# At1g52780, RING-type E3 ubiquitin transferase, Arabidopsis thaliana

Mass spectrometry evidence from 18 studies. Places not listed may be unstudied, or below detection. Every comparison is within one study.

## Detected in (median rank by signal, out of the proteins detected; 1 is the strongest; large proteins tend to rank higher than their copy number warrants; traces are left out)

- embryo	rank 130 of 1900 (1 study)
- leaf epidermis (Arabidopsis thaliana with Fusarium graminearum)	rank 950 of 3600 (1 study)
- leaf epidermis	rank 1200 of 3700 (1 study)
- root	rank 2200 of 6200 (2 studies, 1700 to 2800)
- whole plant	rank 2800 of 4600 (5 studies, 2300 to 5900)
- cell suspension culture	rank 2900 of 4800 (1 study)
- seed	rank 5400 of 7800 (1 study)

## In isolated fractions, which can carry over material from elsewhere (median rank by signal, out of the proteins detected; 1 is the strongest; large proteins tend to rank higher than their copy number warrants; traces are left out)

- cultured cells, clathrin-coated vesicles	rank 340 of 3400 (1 study)
- root, plasma membrane	rank 410 of 4800 (1 study)
- leaf, membranes	rank 760 of 2600 (1 study)
- seed, monosomes	rank 1200 of 6300 (1 study)

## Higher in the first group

- pNHP1 line vs wild type, in leaves of 28-day-old Arabidopsis thaliana plants: 2.7× (n=3)
- pNHP2 line vs wild type, in leaves of 28-day-old Arabidopsis thaliana plants: 2.7× (n=3)
- snap33-1 mutant vs wild type, in 12-day-old Arabidopsis thaliana seedlings: 1.8× (n=3)
- var1-1 mutant vs wild type, under cold stress at 12 °C, in whole Arabidopsis thaliana plants: 4.6× (n=3)
- nitrogen starvation vs control with nitrogen, in atg8 nine-gene mutant, in Arabidopsis thaliana plants: 1.7× (n=4)

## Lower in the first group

- imbibed (48 h) vs after-ripened seeds, monosomal fraction, in seeds of Arabidopsis thaliana accession Cvi-0: 2.3× (n=3)
- carbon starvation vs control with carbon, in atg8 nine-gene mutant, in Arabidopsis thaliana plants: 16× (n=4)